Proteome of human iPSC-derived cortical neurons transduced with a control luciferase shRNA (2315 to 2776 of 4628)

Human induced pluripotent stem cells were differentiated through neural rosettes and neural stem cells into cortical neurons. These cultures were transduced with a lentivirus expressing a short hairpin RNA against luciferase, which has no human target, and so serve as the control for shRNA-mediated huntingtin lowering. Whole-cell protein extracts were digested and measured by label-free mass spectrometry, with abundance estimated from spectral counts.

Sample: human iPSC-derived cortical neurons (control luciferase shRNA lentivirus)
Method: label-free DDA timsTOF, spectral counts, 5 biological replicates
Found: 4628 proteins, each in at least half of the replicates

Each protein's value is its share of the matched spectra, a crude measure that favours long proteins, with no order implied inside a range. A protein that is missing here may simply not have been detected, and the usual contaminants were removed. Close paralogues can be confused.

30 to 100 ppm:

| Symbol | Protein |
| --- | --- |
| AAR2 | Protein AAR2 homolog |
| ABCB7 | Iron-sulfur clusters transporter ABCB7, mitochondrial |
| ABCD1 | ATP-binding cassette sub-family D member 1 |
| ABHD12 | Lysophosphatidylserine lipase ABHD12 |
| ABRAXAS2 | BRISC complex subunit Abraxas 2 |
| ACBD5 | Acyl-CoA-binding domain-containing protein 5 |
| ACOT9 | Acyl-coenzyme A thioesterase 9, mitochondrial |
| ACTR1B | Beta-centractin |
| ACVR2A | Activin receptor type-2A |
| ACYP1 | Acylphosphatase-1 |
| ADGRL2 | Adhesion G protein-coupled receptor L2 |
| ADISSP | Adipose-secreted signaling protein |
| ADRM1 | Proteasomal ubiquitin receptor ADRM1 |
| AFAP1 | Actin filament-associated protein 1 |
| AGPAT3 | 1-acyl-sn-glycerol-3-phosphate acyltransferase gamma |
| AHDC1 | Transcription factor Gibbin |
| AKTIP | AKT-interacting protein |
| ALG9 | Alpha-1,2-mannosyltransferase ALG9 |
| ANKRD17 | Ankyrin repeat domain-containing protein 17 |
| ANKRD44 | Serine/threonine-protein phosphatase 6 regulatory ankyrin repeat subunit B |
| ANKS1A | Ankyrin repeat and SAM domain-containing protein 1A |
| ANO10 | Anoctamin-10 |
| APOOL | MICOS complex subunit MIC27 |
| ARHGAP12 | Rho GTPase-activating protein 12 |
| ARHGAP23 | Rho GTPase-activating protein 23 |
| ARHGAP39 | Rho GTPase-activating protein 39 |
| ARHGAP44 | Rho GTPase-activating protein 44 |
| ARID1B | AT-rich interactive domain-containing protein 1B |
| ARL6IP1 | ADP-ribosylation factor-like protein 6-interacting protein 1 |
| ARMC1 | Armadillo repeat-containing protein 1 |
| ARMCX1 | Armadillo repeat-containing X-linked protein 1 |
| ARPC3 | Actin-related protein 2/3 complex subunit 3 |
| ARSA | Arylsulfatase A |
| ASAP2 | Arf-GAP with SH3 domain, ANK repeat and PH domain-containing protein 2 |
| ASCC3 | Activating signal cointegrator 1 complex subunit 3 |
| ATAD3B | ATPase family AAA domain-containing protein 3B |
| ATG2B | Autophagy-related protein 2 homolog B |
| ATG9A | Autophagy-related protein 9A |
| ATP2B3 | Plasma membrane calcium-transporting ATPase 3 |
| ATP6AP2 | Renin receptor |
| ATP6V0D1 | V-type proton ATPase subunit d 1 |
| ATRN | Attractin |
| AUH | Methylglutaconyl-CoA hydratase, mitochondrial |
| AVL9 | Late secretory pathway protein AVL9 homolog |
| B4GAT1 | Beta-1,4-glucuronyltransferase 1 |
| BAG6 | Large proline-rich protein BAG6 |
| BLTP3A | Bridge-like lipid transfer protein family member 3A |
| BMP3 | Bone morphogenetic protein 3 |
| BPGM | Bisphosphoglycerate mutase |
| BRCC3 | Lys-63-specific deubiquitinase BRCC36 |
| BRINP1 | BMP/retinoic acid-inducible neural-specific protein 1 |
| BSCL2 | Seipin |
| C2CD2L | Phospholipid transfer protein C2CD2L |
| CAB39L | Calcium-binding protein 39-like |
| CACNG8 | Voltage-dependent calcium channel gamma-8 subunit |
| CALB2 | Calretinin |
| CAMK2G | Calcium/calmodulin-dependent protein kinase type II subunit gamma |
| CAMLG | Guided entry of tail-anchored proteins factor CAMLG |
| CARMIL2 | Capping protein, Arp2/3 and myosin-I linker protein 2 |
| CARS2 | Probable cysteine--tRNA ligase, mitochondrial |
| CCDC22 | Coiled-coil domain-containing protein 22 |
| CCZ1B | Vacuolar fusion protein CCZ1 homolog B |
| CDC42BPA | Serine/threonine-protein kinase MRCK alpha |
| CDH4 | Cadherin-4 |
| CELF1 | CUGBP Elav-like family member 1 |
| CELSR3 | Cadherin EGF LAG seven-pass G-type receptor 3 |
| CEP170B | Centrosomal protein of 170 kDa protein B |
| CERS1 | Ceramide synthase 1 |
| CERS6 | Ceramide synthase 6 |
| CFAP20 | Cilia- and flagella-associated protein 20 |
| CHCHD3 | MICOS complex subunit MIC19 |
| CLCN4 | H(+)/Cl(-) exchange transporter 4 |
| CLVS1 | Clavesin-1 |
| CLYBL | Citramalyl-CoA lyase, mitochondrial |
| CMTR1 | Cap-specific mRNA (nucleoside-2'-O-)-methyltransferase 1 |
| CNN3 | Calponin-3 |
| CNNM4 | Metal transporter CNNM4 |
| CNOT7 | CCR4-NOT transcription complex subunit 7 |
| COX6C | Cytochrome c oxidase subunit 6C |
| CRBN | Protein cereblon |
| CROT | Peroxisomal carnitine O-octanoyltransferase |
| CRYL1 | Lambda-crystallin homolog |
| CRYZL1 | Quinone oxidoreductase-like protein 1 |
| CSTF3 | Cleavage stimulation factor subunit 3 |
| CTBP2 | C-terminal-binding protein 2 |
| CTPS2 | CTP synthase 2 |
| CUL4A | Cullin-4A |
| CYB5B | Cytochrome b5 type B |
| CZIB | CXXC motif containing zinc binding protein |
| DAP3 | Small ribosomal subunit protein mS29 |
| DDR1 | Epithelial discoidin domain-containing receptor 1 |
| DGAT1 | Diacylglycerol O-acyltransferase 1 |
| DGKQ | Diacylglycerol kinase theta |
| DGKZ | Diacylglycerol kinase zeta |
| DHRS7B | Dehydrogenase/reductase SDR family member 7B |
| DLG5 | Disks large homolog 5 |
| DNAJC10 | DnaJ homolog subfamily C member 10 |
| DNMT1 | DNA (cytosine-5)-methyltransferase 1 |
| DOCK4 | Dedicator of cytokinesis protein 4 |
| DPAGT1 | UDP-N-acetylglucosamine--dolichyl-phosphate N-acetylglucosaminephosphotransferase |
| DPP9 | Dipeptidyl peptidase 9 |
| DRAP1 | Dr1-associated corepressor |
| DUSP3 | Dual specificity protein phosphatase 3 |
| DUT | Deoxyuridine 5'-triphosphate nucleotidohydrolase, mitochondrial |
| DVL3 | Segment polarity protein dishevelled homolog DVL-3 |
| DYNLL2 | Dynein light chain 2, cytoplasmic |
| DYRK1A | Dual specificity tyrosine-phosphorylation-regulated kinase 1A |
| ECHDC1 | Ethylmalonyl-CoA decarboxylase |
| ECI2 | Enoyl-CoA delta isomerase 2 |
| EEFSEC | Selenocysteine-specific elongation factor |
| EFNB1 | Ephrin-B1 |
| EIPR1 | EARP and GARP complex-interacting protein 1 |
| ELOC | Elongin-C |
| EPHA3 | Ephrin type-A receptor 3 |
| ERG28 | Ergosterol biosynthetic protein 28 homolog |
| ERLEC1 | Endoplasmic reticulum lectin 1 |
| ERMP1 | Endoplasmic reticulum metallopeptidase 1 |
| EXOSC7 | Exosome complex component RRP42 |
| FAHD2A | Oxaloacetate tautomerase FAHD2A, mitochondrial |
| FAM114A2 | Protein FAM114A2 |
| FAM120B | Constitutive coactivator of peroxisome proliferator-activated receptor gamma |
| FASTKD2 | FAST kinase domain-containing protein 2, mitochondrial |
| FAT3 | Protocadherin Fat 3 |
| FBL | rRNA 2'-O-methyltransferase fibrillarin |
| FBLL1 | RNA 2'-O-methyltransferase FBLL1 |
| FCHSD2 | F-BAR and double SH3 domains protein 2 |
| FERRY3 | Ferry endosomal RAB5 effector complex subunit 3 |
| FMN2 | Formin-2 |
| FN3KRP | Ketosamine-3-kinase |
| FUT8 | Alpha-(1,6)-fucosyltransferase |
| FYTTD1 | UAP56-interacting factor |
| GABBR2 | Gamma-aminobutyric acid type B receptor subunit 2 |
| GABRG2 | Gamma-aminobutyric acid receptor subunit gamma-2 |
| GAD2 | Glutamate decarboxylase 2 |
| GAN | Gigaxonin |
| GAS7 | Growth arrest-specific protein 7 |
| GATD3B | Putative glutamine amidotransferase-like class 1 domain-containing protein 3B, mitochondrial |
| GBA2 | Non-lysosomal glucosylceramidase |
| GCDH | Glutaryl-CoA dehydrogenase, mitochondrial |
| GCH1 | GTP cyclohydrolase 1 |
| GDE1 | Glycerophosphodiester phosphodiesterase 1 |
| GFM2 | Ribosome-releasing factor 2, mitochondrial |
| GFUS | GDP-L-fucose synthase |
| GHITM | Growth hormone-inducible transmembrane protein |
| GIT2 | ARF GTPase-activating protein GIT2 |
| GLO1 | Lactoylglutathione lyase |
| GMDS | GDP-mannose 4,6 dehydratase |
| GMPR2 | GMP reductase 2 |
| GOLGA5 | Golgin subfamily A member 5 |
| GPC1 | Glypican-1 |
| GPR89B | Golgi pH regulator B |
| GPRIN3 | G protein-regulated inducer of neurite outgrowth 3 |
| GRAMD1A | Protein Aster-A |
| GRIA4 | Glutamate receptor 4 |
| GRIP1 | Glutamate receptor-interacting protein 1 |
| GRM2 | Metabotropic glutamate receptor 2 |
| GTF2F1 | General transcription factor IIF subunit 1 |
| GUCY1B1 | Guanylate cyclase soluble subunit beta-1 |
| GUK1 | Guanylate kinase |
| H1-10 | Histone H1.10 |
| HABP4 | Intracellular hyaluronan-binding protein 4 |
| HEBP1 | Heme-binding protein 1 |
| HEXB | Beta-hexosaminidase subunit beta |
| HIBADH | 3-hydroxyisobutyrate dehydrogenase, mitochondrial |
| HMGCR | 3-hydroxy-3-methylglutaryl-coenzyme A reductase |
| HSD17B7 | 3-keto-steroid reductase/17-beta-hydroxysteroid dehydrogenase 7 |
| IBA57 | Iron-sulfur cluster assembly factor IBA57, mitochondrial |
| IER3IP1 | Immediate early response 3-interacting protein 1 |
| IFT25 | Intraflagellar transport protein 25 homolog |
| IGLON5 | IgLON family member 5 |
| ITGA3 | Integrin alpha-3 |
| ITGA7 | Integrin alpha-7 |
| JAM3 | Junctional adhesion molecule C |
| JUP | Junction plakoglobin |
| KCND3 | A-type voltage-gated potassium channel KCND3 |
| KCTD8 | BTB/POZ domain-containing protein KCTD8 |
| KDELR1 | ER lumen protein-retaining receptor 1 |
| KIAA0930 | Uncharacterized protein KIAA0930 |
| KIF1B | Kinesin-like protein KIF1B |
| KLHL42 | Kelch-like protein 42 |
| KPNA1 | Importin subunit alpha-5 |
| LACTB | Serine beta-lactamase-like protein LACTB, mitochondrial |
| LANCL1 | Glutathione S-transferase LANCL1 |
| LAS1L | Ribosomal biogenesis protein LAS1L |
| LASP1 | LIM and SH3 domain protein 1 |
| LHPP | Phospholysine phosphohistidine inorganic pyrophosphate phosphatase |
| LIG3 | DNA ligase 3 |
| LONRF2 | LON peptidase N-terminal domain and RING finger protein 2 |
| LPIN2 | Phosphatidate phosphatase LPIN2 |
| LRFN1 | Leucine-rich repeat and fibronectin type III domain-containing protein 1 |
| LRRC8A | Volume-regulated anion channel subunit LRRC8A |
| MACROD1 | ADP-ribose glycohydrolase MACROD1 |
| MAIP1 | m-AAA protease-interacting protein 1, mitochondrial |
| MAP4K3 | Mitogen-activated protein kinase kinase kinase kinase 3 |
| MAPK9 | Mitogen-activated protein kinase 9 |
| MB21D2 | Nucleotidyltransferase MB21D2 |
| MCTS1 | Malignant T-cell-amplified sequence 1 |
| MDGA2 | MAM domain-containing glycosylphosphatidylinositol anchor protein 2 |
| MINPP1 | Multiple inositol polyphosphate phosphatase 1 |
| MLST8 | Target of rapamycin complex subunit LST8 |
| MLYCD | Malonyl-CoA decarboxylase, mitochondrial |
| MMAA | Methylmalonic aciduria type A protein, mitochondrial |
| MON2 | Protein MON2 homolog |
| MORC2 | ATPase MORC2 |
| MPC2 | Mitochondrial pyruvate carrier 2 |
| MPP3 | MAGUK p55 subfamily member 3 |
| MRAS | Ras-related protein M-Ras |
| MROH1 | Maestro heat-like repeat-containing protein family member 1 |
| MRPL13 | Large ribosomal subunit protein uL13m |
| MRPL14 | Large ribosomal subunit protein uL14m |
| MRPL15 | Large ribosomal subunit protein uL15m |
| MRPL16 | Large ribosomal subunit protein uL16m |
| MRPL24 | Large ribosomal subunit protein uL24m |
| MRPL38 | Large ribosomal subunit protein mL38 |
| MRPL39 | Large ribosomal subunit protein mL39 |
| MRPL41 | Large ribosomal subunit protein mL41 |
| MRPL48 | Large ribosomal subunit protein mL48 |
| MRPS30 | Large ribosomal subunit protein mL65 |
| MRPS34 | Small ribosomal subunit protein mS34 |
| MRPS5 | Small ribosomal subunit protein uS5m |
| MRRF | Ribosome-recycling factor, mitochondrial |
| MSI2 | RNA-binding protein Musashi homolog 2 |
| MTA2 | Metastasis-associated protein MTA2 |
| MTFR1L | Mitochondrial fission regulator 1-like |
| MTMR2 | Phosphatidylinositol-3,5-bisphosphate 3-phosphatase MTMR2 |
| MTMR7 | Phosphatidylinositol-3-phosphate phosphatase MTMR7 |
| MTR | Methionine synthase |
| MYDGF | Myeloid-derived growth factor |
| N4BP2 | NEDD4-binding protein 2 |
| NAA25 | N-alpha-acetyltransferase 25, NatB auxiliary subunit |
| NAA30 | N-alpha-acetyltransferase 30 |
| NCEH1 | Neutral cholesterol ester hydrolase 1 |
| NCSTN | Nicastrin |
| NDUFA12 | NADH dehydrogenase [ubiquinone] 1 alpha subcomplex subunit 12 |
| NDUFS4 | NADH dehydrogenase [ubiquinone] iron-sulfur protein 4, mitochondrial |
| NDUFS5 | NADH dehydrogenase [ubiquinone] iron-sulfur protein 5 |
| NEBL | Nebulette |
| NEFH | Neurofilament heavy polypeptide |
| NELFE | Negative elongation factor E |
| NF2 | Merlin |
| NFS1 | Cysteine desulfurase |
| NFXL1 | NF-X1-type zinc finger protein NFXL1 |
| NME7 | Nucleoside diphosphate kinase homolog 7 |
| NQO1 | NAD(P)H dehydrogenase [quinone] 1 |
| NT5DC2 | 5'-nucleotidase domain-containing protein 2 |
| NUDT10 | Diphosphoinositol polyphosphate phosphohydrolase 3-alpha |
| NUDT16L1 | Tudor-interacting repair regulator protein |
| NUFIP2 | FMR1-interacting protein NUFIP2 |
| NUP160 | Nuclear pore complex protein Nup160 |
| NXF1 | Nuclear RNA export factor 1 |
| OGFR | Opioid growth factor receptor |
| OGT | UDP-N-acetylglucosamine--peptide N-acetylglucosaminyltransferase 110 kDa subunit |
| ONECUT3 | One cut domain family member 3 |
| OPTN | Optineurin |
| OSGEP | tRNA N6-adenosine threonylcarbamoyltransferase |
| OXA1L | Mitochondrial inner membrane protein OXA1L |
| PAF1 | RNA polymerase II-associated factor 1 homolog |
| PAK5 | Serine/threonine-protein kinase PAK 5 |
| PAPSS1 | Bifunctional 3'-phosphoadenosine 5'-phosphosulfate synthase 1 |
| PCNP | PEST proteolytic signal-containing nuclear protein |
| PCYOX1L | Prenylcysteine oxidase 1-like |
| PDS5A | Sister chromatid cohesion protein PDS5 homolog A |
| PDZD8 | PDZ domain-containing protein 8 |
| PEX11B | Peroxisomal membrane protein 11B |
| PFKFB2 | 6-phosphofructo-2-kinase/fructose-2,6-bisphosphatase 2 |
| PGRMC2 | Membrane-associated progesterone receptor component 2 |
| PI4K2A | Phosphatidylinositol 4-kinase type 2-alpha |
| PICALM | Phosphatidylinositol-binding clathrin assembly protein |
| PIK3C2B | Phosphatidylinositol 4-phosphate 3-kinase C2 domain-containing subunit beta |
| PIK3C3 | Phosphatidylinositol 3-kinase catalytic subunit type 3 |
| PIP4K2A | Phosphatidylinositol 5-phosphate 4-kinase type-2 alpha |
| PIP4K2C | Phosphatidylinositol 5-phosphate 4-kinase type-2 gamma |
| PLPPR2 | Phospholipid phosphatase-related protein type 2 |
| PLSCR3 | Phospholipid scramblase 3 |
| POLR1C | DNA-directed RNA polymerases I and III subunit RPAC1 |
| POLR2A | DNA-directed RNA polymerase II subunit RPB1 |
| POMK | Protein O-mannose kinase |
| PPCS | Phosphopantothenate--cysteine ligase |
| PPM1F | Protein phosphatase 1F |
| PPP1R11 | E3 ubiquitin-protein ligase PPP1R11 |
| PPP2R5B | Serine/threonine-protein phosphatase 2A 56 kDa regulatory subunit beta isoform |
| PPP2R5C | Serine/threonine-protein phosphatase 2A 56 kDa regulatory subunit gamma isoform |
| PPP3CA | Protein phosphatase 3 catalytic subunit alpha |
| PPP3CC | Serine/threonine-protein phosphatase 2B catalytic subunit gamma isoform |
| PPP4C | Serine/threonine-protein phosphatase 4 catalytic subunit |
| PPP6R1 | Serine/threonine-protein phosphatase 6 regulatory subunit 1 |
| PQBP1 | Polyglutamine-binding protein 1 |
| PRNP | Major prion protein |
| PRP4K | Serine/threonine-protein kinase PRP4 homolog |
| PRPF3 | U4/U6 small nuclear ribonucleoprotein Prp3 |
| PRPF38A | Pre-mRNA-splicing factor 38A |
| PRPF4 | U4/U6 small nuclear ribonucleoprotein Prp4 |
| PRPF40A | Pre-mRNA-processing factor 40 homolog A |
| PSAP | Prosaposin |
| PSMB2 | Proteasome subunit beta type-2 |
| PSMB6 | Proteasome subunit beta type-6 |
| PSMD14 | 26S proteasome non-ATPase regulatory subunit 14 |
| PTDSS1 | Phosphatidylserine synthase 1 |
| PTDSS2 | Phosphatidylserine synthase 2 |
| PTGES2 | Prostaglandin E synthase 2 |
| PTGES3 | Prostaglandin E synthase 3 |
| PTGR2 | Prostaglandin reductase 2 |
| PTK7 | Inactive tyrosine-protein kinase 7 |
| PTRH2 | Peptidyl-tRNA hydrolase 2, mitochondrial |
| PURB | Transcriptional regulator protein Pur-beta |
| PYM1 | Partner of Y14 and mago |
| RAB3D | Ras-related protein Rab-3D |
| RABGAP1L | Rab GTPase-activating protein 1-like |
| RAC3 | Ras-related C3 botulinum toxin substrate 3 |
| RAD21 | Double-strand-break repair protein rad21 homolog |
| RANBP3 | Ran-binding protein 3 |
| RAP1A | Ras-related protein Rap-1A |
| RASAL2 | Ras GTPase-activating protein nGAP |
| RCOR3 | REST corepressor 3 |
| RDH14 | Retinol dehydrogenase 14 |
| REM2 | GTP-binding protein REM 2 |
| RER1 | Protein RER1 |
| RFK | Riboflavin kinase |
| RIMS2 | Regulating synaptic membrane exocytosis protein 2 |
| RNF2 | E3 ubiquitin-protein ligase RING2 |
| RPA1 | Replication protein A 70 kDa DNA-binding subunit |
| RPL11 | Large ribosomal subunit protein uL5 |
| RPL13 | Large ribosomal subunit protein eL13 |
| RPL18A | Large ribosomal subunit protein eL20 |
| RPL31 | Large ribosomal subunit protein eL31 |
| RPL35A | Large ribosomal subunit protein eL33 |
| RPL38 | Large ribosomal subunit protein eL38 |
| RPRD1B | Regulation of nuclear pre-mRNA domain-containing protein 1B |
| RPS15 | Small ribosomal subunit protein uS19 |
| RRP1B | Ribosomal RNA processing protein 1 homolog B |
| RUFY2 | RUN and FYVE domain-containing protein 2 |
| RUNDC3B | RUN domain-containing protein 3B |
| SAFB2 | Scaffold attachment factor B2 |
| SAMD14 | Sterile alpha motif domain-containing protein 14 |
| SAR1A | Small COPII coat GTPase SAR1A |
| SBF2 | Myotubularin-related protein 13 |
| SCAF4 | SR-related and CTD-associated factor 4 |
| SCAPER | S phase cyclin A-associated protein in the endoplasmic reticulum |
| SCG2 | Secretogranin-2 |
| SCGN | Secretagogin |
| SCN3B | Sodium channel regulatory subunit beta-3 |
| SDC2 | Syndecan-2 |
| SEC23B | Protein transport protein Sec23B |
| SEC24B | Protein transport protein Sec24B |
| SEC24D | Protein transport protein Sec24D |
| SEC61A2 | Protein transport protein Sec61 subunit alpha isoform 2 |
| SEC61B | Protein transport protein Sec61 subunit beta |
| SEH1L | Nucleoporin SEH1 |
| SELENOH | Selenoprotein H |
| SEMA3C | Semaphorin-3C |
| SEMA4C | Semaphorin-4C |
| SEPHS1 | Selenide, water dikinase 1 |
| SESN2 | Sestrin-2 |
| SEZ6L | Seizure 6-like protein |
| SF3A2 | Splicing factor 3A subunit 2 |
| SGSM1 | Small G protein signaling modulator 1 |
| SH3BGRL3 | SH3 domain-binding glutamic acid-rich-like protein 3 |
| SH3GLB2 | Endophilin-B2 |
| SHOC2 | Leucine-rich repeat protein SHOC-2 |
| SHPK | Sedoheptulokinase |
| SIGMAR1 | Sigma non-opioid intracellular receptor 1 |
| SIN3A | Paired amphipathic helix protein Sin3a |
| SIN3B | Paired amphipathic helix protein Sin3b |
| SIPA1L2 | Signal-induced proliferation-associated 1-like protein 2 |
| SIRT2 | NAD-dependent protein deacetylase sirtuin-2 |
| SIRT5 | NAD-dependent protein deacylase sirtuin-5, mitochondrial |
| SLC22A23 | Solute carrier family 22 member 23 |
| SLC23A2 | Solute carrier family 23 member 2 |
| SLC25A10 | Mitochondrial dicarboxylate carrier |
| SLC38A1 | Sodium-coupled neutral amino acid symporter 1 |
| SLC41A3 | Solute carrier family 41 member 3 |
| SLC4A10 | Sodium-driven chloride bicarbonate exchanger |
| SLC6A8 | Sodium- and chloride-dependent creatine transporter 1 |
| SLC9A1 | Sodium/hydrogen exchanger 1 |
| SLC9A7 | Sodium/hydrogen exchanger 7 |
| SLMAP | Sarcolemmal membrane-associated protein |
| SMARCB1 | SWI/SNF-related matrix-associated actin-dependent regulator of chromatin subfamily B member 1 |
| SMG9 | Nonsense-mediated mRNA decay factor SMG9 |
| SMNDC1 | Survival of motor neuron-related-splicing factor 30 |
| SNCB | Beta-synuclein |
| SNRPA1 | U2 small nuclear ribonucleoprotein A' |
| SNW1 | SNW domain-containing protein 1 |
| SOWAHC | Ankyrin repeat domain-containing protein SOWAHC |
| SPCS1 | Signal peptidase complex subunit 1 |
| SPG7 | Mitochondrial inner membrane m-AAA protease component paraplegin |
| SRSF10 | Serine/arginine-rich splicing factor 10 |
| SRSF3 | Serine/arginine-rich splicing factor 3 |
| SRSF4 | Serine/arginine-rich splicing factor 4 |
| SSH2 | Protein phosphatase Slingshot homolog 2 |
| STAM | Signal transducing adapter molecule 1 |
| STAU2 | Double-stranded RNA-binding protein Staufen homolog 2 |
| STIM1 | Stromal interaction molecule 1 |
| STK38 | Serine/threonine-protein kinase 38 |
| STON2 | Stonin-2 |
| STX18 | Syntaxin-18 |
| SYNGAP1 | Ras/Rap GTPase-activating protein SynGAP |
| SYNGR3 | Synaptogyrin-3 |
| SYT17 | Synaptotagmin-17 |
| SYVN1 | E3 ubiquitin-protein ligase synoviolin |
| TACO1 | Translational activator of cytochrome c oxidase 1 |
| TAOK2 | Serine/threonine-protein kinase TAO2 |
| TBC1D15 | TBC1 domain family member 15 |
| TBC1D7 | TBC1 domain family member 7 |
| TBCC | Tubulin-specific chaperone C |
| TCOF1 | Treacle protein |
| TERF2IP | Telomeric repeat-binding factor 2-interacting protein 1 |
| TFG | Protein TFG |
| THYN1 | Thymocyte nuclear protein 1 |
| TIGAR | Fructose-2,6-bisphosphatase TIGAR |
| TMCC1 | Transmembrane and coiled-coil domains protein 1 |
| TMED5 | Transmembrane emp24 domain-containing protein 5 |
| TMEFF1 | Tomoregulin-1 |
| TMEM106B | Transmembrane protein 106B |
| TMEM132A | Transmembrane protein 132A |
| TMEM165 | Putative divalent cation/proton antiporter TMEM165 |
| TMEM178B | Transmembrane protein 178B |
| TMEM181 | Transmembrane protein 181 |
| TMEM33 | Transmembrane protein 33 |
| TMEM68 | DGAT1/2-independent enzyme synthesizing storage lipids |
| TMEM87A | Transmembrane protein 87A |
| TMX2 | Thioredoxin-related transmembrane protein 2 |
| TOR1AIP1 | Torsin-1A-interacting protein 1 |
| TP53I3 | Quinone oxidoreductase PIG3 |
| TP53RK | EKC/KEOPS complex subunit TP53RK |
| TPD52 | Tumor protein D52 |
| TPPP3 | Tubulin polymerization-promoting protein family member 3 |
| TRAPPC10 | Trafficking protein particle complex subunit 10 |
| TRIM67 | Tripartite motif-containing protein 67 |
| TRIQK | Triple QxxK/R motif-containing protein |
| TSC22D1 | TSC22 domain family protein 1 |
| TTBK1 | Tau-tubulin kinase 1 |
| TUBA1B | Tubulin alpha-1B chain |
| TUBGCP3 | Gamma-tubulin complex component 3 |
| TXLNG | Gamma-taxilin |
| TXN | Thioredoxin |
| UBE2Q1 | Ubiquitin-conjugating enzyme E2 Q1 |
| UBE2V2 | Ubiquitin-conjugating enzyme E2 variant 2 |
| UBE2Z | Ubiquitin-conjugating enzyme E2 Z |
| UBE4A | Ubiquitin conjugation factor E4 A |
| UMPS | Uridine 5'-monophosphate synthase |
| UNK | RING finger protein unkempt homolog |
| USP39 | Ubiquitin carboxyl-terminal hydrolase 39 |
| VAMP7 | Vesicle-associated membrane protein 7 |
| VEZT | Vezatin |
| VLDLR | Very low-density lipoprotein receptor |
| VMP1 | Vacuole membrane protein 1 |
| VPS13A | Intermembrane lipid transfer protein VPS13A |
| VPS36 | Vacuolar protein-sorting-associated protein 36 |
| VPS39 | Vam6/Vps39-like protein |
| VPS41 | Vacuolar protein sorting-associated protein 41 homolog |
| WDR18 | WD repeat-containing protein 18 |
| WDR20 | WD repeat-containing protein 20 |
| WDR5 | WD repeat-containing protein 5 |
| XKR7 | XK-related protein 7 |
| XXYLT1 | Xyloside xylosyltransferase 1 |
| YME1L1 | ATP-dependent zinc metalloprotease YME1L1 |
| ZC3H14 | Zinc finger CCCH domain-containing protein 14 |
| ZC3HC1 | Zinc finger C3HC-type protein 1 |
| ZDHHC17 | Palmitoyltransferase ZDHHC17 |
| ZNF207 | BUB3-interacting and GLEBS motif-containing protein ZNF207 |
| ZNF512 | Zinc finger protein 512 |
| ZYG11B | Protein zyg-11 homolog B |